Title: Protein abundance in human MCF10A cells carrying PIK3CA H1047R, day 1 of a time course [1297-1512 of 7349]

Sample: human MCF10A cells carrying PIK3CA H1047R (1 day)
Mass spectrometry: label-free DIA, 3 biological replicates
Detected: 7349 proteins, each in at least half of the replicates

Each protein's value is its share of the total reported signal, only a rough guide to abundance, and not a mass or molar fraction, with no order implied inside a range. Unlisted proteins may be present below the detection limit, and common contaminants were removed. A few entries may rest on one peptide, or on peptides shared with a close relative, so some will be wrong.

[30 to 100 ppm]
{"gene name": "ABCD3", "protein name": "ATP-binding cassette sub-family D member 3"}
{"gene name": "ACTG1", "protein name": "Actin, cytoplasmic 2"}
{"gene name": "ACTN2", "protein name": "Alpha-actinin-2"}
{"gene name": "ADIRF", "protein name": "Adipogenesis regulatory factor"}
{"gene name": "AGPS", "protein name": "Alkyldihydroxyacetonephosphate synthase, peroxisomal"}
{"gene name": "ALCAM", "protein name": "CD166 antigen"}
{"gene name": "ALDH3A2", "protein name": "Aldehyde dehydrogenase family 3 member A2"}
{"gene name": "ANXA6", "protein name": "Annexin A6"}
{"gene name": "AP1G2", "protein name": "AP-1 complex subunit gamma-like 2"}
{"gene name": "APEX1", "protein name": "DNA repair nuclease/redox regulator APEX1"}
{"gene name": "ARFGAP2", "protein name": "ADP-ribosylation factor GTPase-activating protein 2"}
{"gene name": "ARFIP1", "protein name": "Arfaptin-1"}
{"gene name": "ARHGEF7", "protein name": "Rho guanine nucleotide exchange factor 7"}
{"gene name": "ARL1", "protein name": "ADP-ribosylation factor-like protein 1"}
{"gene name": "ARPC5L", "protein name": "Actin-related protein 2/3 complex subunit 5-like protein"}
{"gene name": "ATOX1", "protein name": "Copper transport protein ATOX1"}
{"gene name": "ATP6V1H", "protein name": "V-type proton ATPase subunit H"}
{"gene name": "BAIAP2L1", "protein name": "BAR/IMD domain-containing adapter protein 2-like 1"}
{"gene name": "BAZ1B", "protein name": "Tyrosine-protein kinase BAZ1B"}
{"gene name": "BCAT2", "protein name": "Branched-chain-amino-acid aminotransferase, mitochondrial"}
{"gene name": "BCL2L13", "protein name": "Bcl-2-like protein 13"}
{"gene name": "BCLAF1", "protein name": "Bcl-2-associated transcription factor 1"}
{"gene name": "BICD2", "protein name": "Protein bicaudal D homolog 2"}
{"gene name": "BMS1", "protein name": "Ribosome biogenesis protein BMS1 homolog"}
{"gene name": "BPNT1", "protein name": "3'(2'),5'-bisphosphate nucleotidase 1"}
{"gene name": "CARS2", "protein name": "Probable cysteine--tRNA ligase, mitochondrial"}
{"gene name": "CBX3", "protein name": "Chromobox protein homolog 3"}
{"gene name": "CCDC124", "protein name": "Coiled-coil domain-containing protein 124"}
{"gene name": "CCDC47", "protein name": "PAT complex subunit CCDC47"}
{"gene name": "CDC5L", "protein name": "Cell division cycle 5-like protein"}
{"gene name": "CDH3", "protein name": "Cadherin-3"}
{"gene name": "CDK1", "protein name": "Cyclin-dependent kinase 1"}
{"gene name": "CEP170", "protein name": "Centrosomal protein of 170 kDa"}
{"gene name": "CERS2", "protein name": "Ceramide synthase 2"}
{"gene name": "CHORDC1", "protein name": "Cysteine and histidine-rich domain-containing protein 1"}
{"gene name": "COG6", "protein name": "Conserved oligomeric Golgi complex subunit 6"}
{"gene name": "COPS3", "protein name": "COP9 signalosome complex subunit 3"}
{"gene name": "CPNE1", "protein name": "Copine-1"}
{"gene name": "CRK", "protein name": "Adapter molecule crk"}
{"gene name": "CRKL", "protein name": "Crk-like protein"}
{"gene name": "CSRP1", "protein name": "Cysteine and glycine-rich protein 1"}
{"gene name": "CUL1", "protein name": "Cullin-1"}
{"gene name": "CYB5B", "protein name": "Cytochrome b5 type B"}
{"gene name": "DCPS", "protein name": "m7GpppX diphosphatase"}
{"gene name": "DDX54", "protein name": "ATP-dependent RNA helicase DDX54"}
{"gene name": "DEK", "protein name": "Protein DEK"}
{"gene name": "DGKA", "protein name": "Diacylglycerol kinase alpha"}
{"gene name": "DHRS7", "protein name": "Dehydrogenase/reductase SDR family member 7"}
{"gene name": "DIP2B", "protein name": "Disco-interacting protein 2 homolog B"}
{"gene name": "DPYSL3", "protein name": "Dihydropyrimidinase-related protein 3"}
{"gene name": "DRG1", "protein name": "Developmentally-regulated GTP-binding protein 1"}
{"gene name": "DUSP23", "protein name": "Dual specificity protein phosphatase 23"}
{"gene name": "DYNLRB1", "protein name": "Dynein light chain roadblock-type 1"}
{"gene name": "EDF1", "protein name": "Endothelial differentiation-related factor 1"}
{"gene name": "EIF4G3", "protein name": "Eukaryotic translation initiation factor 4 gamma 3"}
{"gene name": "ELMO3", "protein name": "Engulfment and cell motility protein 3"}
{"gene name": "ENSA", "protein name": "Alpha-endosulfine"}
{"gene name": "ERGIC1", "protein name": "Endoplasmic reticulum-Golgi intermediate compartment protein 1"}
{"gene name": "ESYT2", "protein name": "Extended synaptotagmin-2"}
{"gene name": "EXOC4", "protein name": "Exocyst complex component 4"}
{"gene name": "FAM98A", "protein name": "Protein FAM98A"}
{"gene name": "FEN1", "protein name": "Flap endonuclease 1"}
{"gene name": "FHOD1", "protein name": "FH1/FH2 domain-containing protein 1"}
{"gene name": "GAK", "protein name": "Cyclin-G-associated kinase"}
{"gene name": "GDI1", "protein name": "Rab GDP dissociation inhibitor alpha"}
{"gene name": "GGCT", "protein name": "Gamma-glutamylcyclotransferase"}
{"gene name": "GLG1", "protein name": "Golgi apparatus protein 1"}
{"gene name": "GNPDA1", "protein name": "Glucosamine-6-phosphate deaminase 1"}
{"gene name": "GOLGA4", "protein name": "Golgin subfamily A member 4"}
{"gene name": "GSPT2", "protein name": "Eukaryotic peptide chain release factor GTP-binding subunit ERF3B"}
{"gene name": "GSTT2B", "protein name": "Glutathione S-transferase theta-2B"}
{"gene name": "GYS1", "protein name": "Glycogen [starch] synthase, muscle"}
{"gene name": "H1-4", "protein name": "Histone H1.4"}
{"gene name": "HCFC1", "protein name": "Host cell factor 1"}
{"gene name": "HDAC2", "protein name": "Histone deacetylase 2"}
{"gene name": "HK2", "protein name": "Hexokinase-2"}
{"gene name": "HMGB3", "protein name": "High mobility group protein B3"}
{"gene name": "HNRNPDL", "protein name": "Heterogeneous nuclear ribonucleoprotein D-like"}
{"gene name": "HNRNPUL1", "protein name": "Heterogeneous nuclear ribonucleoprotein U-like protein 1"}
{"gene name": "HNRNPUL2", "protein name": "Heterogeneous nuclear ribonucleoprotein U-like protein 2"}
{"gene name": "HSD17B12", "protein name": "Very-long-chain 3-oxoacyl-CoA reductase"}
{"gene name": "HSPA2", "protein name": "Heat shock-related 70 kDa protein 2"}
{"gene name": "IGF2BP2", "protein name": "Insulin-like growth factor 2 mRNA-binding protein 2"}
{"gene name": "INPPL1", "protein name": "Phosphatidylinositol 3,4,5-trisphosphate 5-phosphatase 2"}
{"gene name": "IRF6", "protein name": "Interferon regulatory factor 6"}
{"gene name": "ITGA5", "protein name": "Integrin alpha-5"}
{"gene name": "KPNA3", "protein name": "Importin subunit alpha-4"}
{"gene name": "KPNA4", "protein name": "Importin subunit alpha-3"}
{"gene name": "KPNA6", "protein name": "Importin subunit alpha-7"}
{"gene name": "LAMP1", "protein name": "Lysosome-associated membrane glycoprotein 1"}
{"gene name": "LRRFIP1", "protein name": "Leucine-rich repeat flightless-interacting protein 1"}
{"gene name": "LYPLA1", "protein name": "Acyl-protein thioesterase 1"}
{"gene name": "MDN1", "protein name": "Midasin"}
{"gene name": "MEAK7", "protein name": "MTOR-associated protein MEAK7"}
{"gene name": "MGST3", "protein name": "Glutathione S-transferase 3, mitochondrial"}
{"gene name": "MKI67", "protein name": "Proliferation marker protein Ki-67"}
{"gene name": "MRPL15", "protein name": "Large ribosomal subunit protein uL15m"}
{"gene name": "MRPL28", "protein name": "Large ribosomal subunit protein bL28m"}
{"gene name": "MRPL37", "protein name": "Large ribosomal subunit protein mL37"}
{"gene name": "MRPS27", "protein name": "Small ribosomal subunit protein mS27"}
{"gene name": "MRPS9", "protein name": "Small ribosomal subunit protein uS9m"}
{"gene name": "MSH2", "protein name": "DNA mismatch repair protein Msh2"}
{"gene name": "MTHFD1L", "protein name": "Monofunctional C1-tetrahydrofolate synthase, mitochondrial"}
{"gene name": "MTOR", "protein name": "Serine/threonine-protein kinase mTOR"}
{"gene name": "MTPN", "protein name": "Myotrophin"}
{"gene name": "MYO18A", "protein name": "Unconventional myosin-XVIIIa"}
{"gene name": "MYO1D", "protein name": "Unconventional myosin-Id"}
{"gene name": "NAA10", "protein name": "N-alpha-acetyltransferase 10"}
{"gene name": "NAA50", "protein name": "N-alpha-acetyltransferase 50"}
{"gene name": "NACAD", "protein name": "NAC-alpha domain-containing protein 1"}
{"gene name": "NAGA", "protein name": "Alpha-N-acetylgalactosaminidase"}
{"gene name": "NCAPD2", "protein name": "Condensin complex subunit 1"}
{"gene name": "NCEH1", "protein name": "Neutral cholesterol ester hydrolase 1"}
{"gene name": "NDUFA13", "protein name": "NADH dehydrogenase [ubiquinone] 1 alpha subcomplex subunit 13"}
{"gene name": "NDUFV1", "protein name": "NADH dehydrogenase [ubiquinone] flavoprotein 1, mitochondrial"}
{"gene name": "NDUFV2", "protein name": "NADH dehydrogenase [ubiquinone] flavoprotein 2, mitochondrial"}
{"gene name": "NLN", "protein name": "Neurolysin, mitochondrial"}
{"gene name": "NMT1", "protein name": "Glycylpeptide N-tetradecanoyltransferase 1"}
{"gene name": "NNT", "protein name": "NAD(P) transhydrogenase, mitochondrial"}
{"gene name": "NOL6", "protein name": "Nucleolar protein 6"}
{"gene name": "NOP16", "protein name": "Nucleolar protein 16"}
{"gene name": "NPM3", "protein name": "Nucleoplasmin-3"}
{"gene name": "NRGN", "protein name": "Neurogranin"}
{"gene name": "NSF", "protein name": "Vesicle-fusing ATPase"}
{"gene name": "NUP155", "protein name": "Nuclear pore complex protein Nup155"}
{"gene name": "NUP50", "protein name": "Nuclear pore complex protein Nup50"}
{"gene name": "NUP54", "protein name": "Nucleoporin p54"}
{"gene name": "NUTF2", "protein name": "Nuclear transport factor 2"}
{"gene name": "OCIAD1", "protein name": "OCIA domain-containing protein 1"}
{"gene name": "OGA", "protein name": "Protein O-GlcNAcase"}
{"gene name": "P4HA1", "protein name": "Prolyl 4-hydroxylase subunit alpha-1"}
{"gene name": "PALM2AKAP2", "protein name": "PALM2-AKAP2 fusion protein"}
{"gene name": "PBDC1", "protein name": "Protein PBDC1"}
{"gene name": "PC", "protein name": "Pyruvate carboxylase, mitochondrial"}
{"gene name": "PDCL3", "protein name": "Phosducin-like protein 3"}
{"gene name": "PDLIM4", "protein name": "PDZ and LIM domain protein 4"}
{"gene name": "PFAS", "protein name": "Phosphoribosylformylglycinamidine synthase"}
{"gene name": "PFDN6", "protein name": "Prefoldin subunit 6"}
{"gene name": "PGK2", "protein name": "Phosphoglycerate kinase 2"}
{"gene name": "PGRMC1", "protein name": "Membrane-associated progesterone receptor component 1"}
{"gene name": "PLAA", "protein name": "Phospholipase A-2-activating protein"}
{"gene name": "PMM2", "protein name": "Phosphomannomutase 2"}
{"gene name": "POLDIP2", "protein name": "Polymerase delta-interacting protein 2"}
{"gene name": "POLR1A", "protein name": "DNA-directed RNA polymerase I subunit RPA1"}
{"gene name": "PON2", "protein name": "Paraoxonase 2, isoform CRA_a"}
{"gene name": "PPM1G", "protein name": "Protein phosphatase 1G"}
{"gene name": "PPP1CA", "protein name": "Serine/threonine-protein phosphatase PP1-alpha catalytic subunit"}
{"gene name": "PPP1CB", "protein name": "Serine/threonine-protein phosphatase PP1-beta catalytic subunit"}
{"gene name": "PPP1R14B", "protein name": "Protein phosphatase 1 regulatory subunit 14B"}
{"gene name": "PPP1R7", "protein name": "Protein phosphatase 1 regulatory subunit 7"}
{"gene name": "PRKAG1", "protein name": "5'-AMP-activated protein kinase subunit gamma-1"}
{"gene name": "PRPF3", "protein name": "U4/U6 small nuclear ribonucleoprotein Prp3"}
{"gene name": "PSPC1", "protein name": "Paraspeckle component 1"}
{"gene name": "PTBP2", "protein name": "Polypyrimidine tract-binding protein 2"}
{"gene name": "PTGES", "protein name": "Prostaglandin E synthase"}
{"gene name": "PTK2", "protein name": "Focal adhesion kinase 1"}
{"gene name": "PTK2B", "protein name": "Protein-tyrosine kinase 2-beta"}
{"gene name": "PUM3", "protein name": "Pumilio homolog 3"}
{"gene name": "RAB43", "protein name": "Ras-related protein Rab-43"}
{"gene name": "RAD50", "protein name": "DNA repair protein RAD50"}
{"gene name": "RALBP1", "protein name": "RalA-binding protein 1"}
{"gene name": "RALY", "protein name": "RNA-binding protein Raly"}
{"gene name": "RBBP4", "protein name": "Histone-binding protein RBBP4"}
{"gene name": "RBM25", "protein name": "RNA-binding protein 25"}
{"gene name": "RBM3", "protein name": "RNA-binding protein 3"}
{"gene name": "RBM4", "protein name": "RNA-binding protein 4"}
{"gene name": "RIC8A", "protein name": "Chaperone Ric-8A"}
{"gene name": "RPL36A", "protein name": "Large ribosomal subunit protein eL42"}
{"gene name": "RPS10P5", "protein name": "Putative ribosomal protein eS10-like"}
{"gene name": "RRM1", "protein name": "Ribonucleoside-diphosphate reductase large subunit"}
{"gene name": "SAE1", "protein name": "SUMO-activating enzyme subunit 1"}
{"gene name": "SAFB2", "protein name": "Scaffold attachment factor B2"}
{"gene name": "SAMM50", "protein name": "Sorting and assembly machinery component 50 homolog"}
{"gene name": "SEC11A", "protein name": "Signal peptidase complex catalytic subunit SEC11A"}
{"gene name": "SEC23IP", "protein name": "SEC23-interacting protein"}
{"gene name": "SERPINE1", "protein name": "Plasminogen activator inhibitor 1"}
{"gene name": "SFXN3", "protein name": "Sideroflexin-3"}
{"gene name": "SH3GL1", "protein name": "Endophilin-A2"}
{"gene name": "SHTN1", "protein name": "Shootin-1"}
{"gene name": "SKIC2", "protein name": "Superkiller complex protein 2"}
{"gene name": "SLC16A3", "protein name": "Monocarboxylate transporter 4"}
{"gene name": "SMC1A", "protein name": "Structural maintenance of chromosomes protein 1A"}
{"gene name": "SNX1", "protein name": "Sorting nexin-1"}
{"gene name": "SPTBN2", "protein name": "Spectrin beta chain, non-erythrocytic 2"}
{"gene name": "SUMF2", "protein name": "Inactive C-alpha-formylglycine-generating enzyme 2"}
{"gene name": "TACSTD2", "protein name": "Tumor-associated calcium signal transducer 2"}
{"gene name": "TARDBP", "protein name": "TAR DNA-binding protein 43"}
{"gene name": "THOC2", "protein name": "THO complex subunit 2"}
{"gene name": "THOP1", "protein name": "Thimet oligopeptidase"}
{"gene name": "TIGAR", "protein name": "Fructose-2,6-bisphosphatase TIGAR"}
{"gene name": "TIMM13", "protein name": "Mitochondrial import inner membrane translocase subunit Tim13"}
{"gene name": "TIMM44", "protein name": "Mitochondrial import inner membrane translocase subunit TIM44"}
{"gene name": "TIPRL", "protein name": "TIP41-like protein"}
{"gene name": "TLN2", "protein name": "Talin-2"}
{"gene name": "TOP2B", "protein name": "DNA topoisomerase 2-beta"}
{"gene name": "TOR1AIP1", "protein name": "Torsin-1A-interacting protein 1"}
{"gene name": "TRMT10C", "protein name": "tRNA methyltransferase 10 homolog C"}
{"gene name": "TSG101", "protein name": "Tumor susceptibility gene 101 protein"}
{"gene name": "TST", "protein name": "Thiosulfate sulfurtransferase"}
{"gene name": "TXLNA", "protein name": "Alpha-taxilin"}
{"gene name": "UBA2", "protein name": "SUMO-activating enzyme subunit 2"}
{"gene name": "UBE2D2", "protein name": "Ubiquitin-conjugating enzyme E2 D2"}
{"gene name": "UCK2", "protein name": "Uridine-cytidine kinase 2"}
{"gene name": "UFL1", "protein name": "E3 UFM1-protein ligase 1"}
{"gene name": "VBP1", "protein name": "Prefoldin subunit 3"}
{"gene name": "VPS13C", "protein name": "Intermembrane lipid transfer protein VPS13C"}
{"gene name": "VPS16", "protein name": "Vacuolar protein sorting-associated protein 16 homolog"}
{"gene name": "VPS52", "protein name": "Vacuolar protein sorting-associated protein 52 homolog"}
{"gene name": "VWA8", "protein name": "von Willebrand factor A domain-containing protein 8"}
{"gene name": "WBP4", "protein name": "WW domain-binding protein 4"}
{"gene name": "WDR36", "protein name": "WD repeat-containing protein 36"}
{"gene name": "WDR77", "protein name": "Methylosome protein WDR77"}
{"gene name": "XPO5", "protein name": "Exportin-5"}
{"gene name": "YKT6", "protein name": "Synaptobrevin homolog YKT6"}
{"gene name": "ZC3H11A", "protein name": "Zinc finger CCCH domain-containing protein 11A"}
{"gene name": "ZSWIM8", "protein name": "Zinc finger SWIM domain-containing protein 8"}